APZ42_025598 – AAA family protein Bor in Daphnia magna

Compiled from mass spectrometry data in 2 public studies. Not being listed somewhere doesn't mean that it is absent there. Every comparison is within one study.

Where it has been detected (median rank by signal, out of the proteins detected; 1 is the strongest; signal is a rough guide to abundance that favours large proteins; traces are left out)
whole body — rank 1500 of 4400 (1 study)
gut — rank 1600 of 5000 (1 study)
whole organism — rank 1200 of 2300 (1 study)